Vps13c Vacuolar protein sorting 13 homolog C in Rattus norvegicus

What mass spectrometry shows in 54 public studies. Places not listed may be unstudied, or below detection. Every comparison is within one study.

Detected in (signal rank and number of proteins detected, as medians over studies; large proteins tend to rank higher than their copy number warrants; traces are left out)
- neurointermediate lobe of pituitary — no. 120 of 7400 (2 studies, 73 to 180)
- bone marrow mesenchymal stromal cells — no. 490 of 7300 (1 study)
- biotube graft — no. 230 of 1600 (1 study)
- prostate — no. 640 of 3900 (1 study)
- blood — no. 410 of 1400 (1 study)
- frontal cortex — no. 890 of 5800 (2 studies, 420 to 1400)
- left atrium — no. 1000 of 5600 (1 study)
- right atrium — no. 1100 of 5700 (1 study)
- right ventricle — no. 1100 of 5300 (1 study)
- left ventricle — no. 1200 of 5400 (1 study)
- INS-1E cells — no. 1700 of 10000 (1 study)
- cardiomyocytes — no. 1300 of 5500 (1 study)
- nucleus accumbens — no. 1400 of 5900 (2 studies, 1100 to 1600)
- hippocampus — no. 1400 of 5200 (6 studies, 280 to 2900)
- cardiomyocyte-neuron co-culture — no. 1000 of 2500 (1 study)
- cultured neuronal cells — no. 1900 of 6300 (1 study)
- kidney — no. 2100 of 7300 (3 studies, 1600 to 2400)
- primitive heart tube — no. 2100 of 7100 (1 study)
- heart left ventricle — no. 1500 of 3300 (2 studies, 1300 to 1800)
- medial prefrontal cortex — no. 1800 of 4500 (1 study)
- medial amygdala — no. 1800 of 4500 (1 study)
- liver — no. 1700 of 3700 (7 studies, 670 to 2200)
- spinal cord — no. 2300 of 6700 (2 studies, 1900 to 2700)
- heart primordium — no. 2500 of 7200 (1 study)
- thymus — no. 1800 of 3800 (1 study)
- cerebellum molecular layer — no. 2200 of 5100 (1 study)
- heart — no. 2400 of 6400 (3 studies, 540 to 2800)
- NR8383 cells — no. 2400 of 6000 (1 study)
- cerebellar white matter — no. 2300 of 4900 (1 study)
- Sertoli cells — no. 2200 of 4400 (1 study)
- lung — no. 2900 of 7600 (2 studies, 2700 to 3100)
- R28 cells — no. 2200 of 4200 (1 study)
- astrocytes — no. 2100 of 3700 (1 study)
- brain — no. 2200 of 3900 (3 studies, 2100 to 2700)
- kidney tubules — no. 3000 of 5900 (1 study)
- cerebral cortex — no. 2500 of 3900 (1 study)
- submandibular gland — no. 2900 of 4700 (1 study)
- trigeminal ganglion — no. 3000 of 4800 (1 study)
- glomerulus — no. 3700 of 6200 (1 study)
- testis — no. 3600 of 5600 (1 study)
- INS-1 cells — no. 3500 of 5000 (1 study)

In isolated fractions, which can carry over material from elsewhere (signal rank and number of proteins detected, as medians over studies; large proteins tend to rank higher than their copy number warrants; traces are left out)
- L6 myoblasts, membranes — no. 260 of 6200 (1 study)
- frontal cortex, synaptosomes — no. 440 of 6700 (1 study)
- INS-1E cells, membranes — no. 1500 of 9300 (1 study)

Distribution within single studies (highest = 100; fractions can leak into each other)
- microvascular fragment spheroids 100, tumor cell spheroids 63, angiotumoroids 45
- fractions of INS-1E cells: membranes 100, whole 97, cytoplasm 60, nucleus 43

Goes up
- 7-day myotubes vs undifferentiated myoblasts — membrane-enriched fraction of rat L6 myoblast cell line differentiated into myotubes — 1.4× (n=3)

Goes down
- angiotumoroid (tumor cells plus microvascular fragments) vs microvascular fragment spheroid — angiotumoroids of primary rat breast tumor cells co-cultured with adipose-derived microvascular fragments in low-attachment culture vs spheroids of rat adipose-derived microvascular fragments grown in low-attachment culture — 2.2× (n=4)

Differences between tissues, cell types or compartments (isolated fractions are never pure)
- cytoplasm vs total lysate — Rattus norvegicus INS-1E cells — 2.3× lower (n=3)
- nucleus vs total lysate — Rattus norvegicus INS-1E cells — 2.3× lower (n=3)
- lung vs kidney — Rattus norvegicus — 1.7× lower (n=4)
- testis vs kidney — Rattus norvegicus — 1.8× lower (n=4)

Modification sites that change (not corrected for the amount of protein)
- S735 phosphorylation (D4A4K4): DNP vs untreated — differentiated rat L6 myotubes — 4.9× higher (n=4)
- S735 phosphorylation (D4A4K4): aripiprazole vs untreated — differentiated rat L6 myotubes — 2.1× higher (n=4)